DIR7, Dirigent protein 7, Arabidopsis thaliana

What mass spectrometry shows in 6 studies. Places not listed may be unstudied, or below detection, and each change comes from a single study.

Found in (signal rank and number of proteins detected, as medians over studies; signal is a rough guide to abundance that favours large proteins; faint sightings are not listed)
  seed [#2800 of 7800 (1 study)]
  root [#2700 of 6600 (3 studies, 770 to 3200)]
  whole plant [#7000 of 10000 (1 study)]

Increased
  roots of Arabidopsis thaliana Col-0 seedlings | 300 mM mannitol vs control, 24 h | 1.8x (n=4)

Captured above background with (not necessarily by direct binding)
  AtGRP7 RNA-bait pull-downs from nuclear protein extract of Arabidopsis thaliana seedlings vs empty-bead pull-downs from nuclear protein extract of Arabidopsis thaliana seedlings | AtGRP7 RNA bait pull-down vs empty beads | 2.7x (n=4)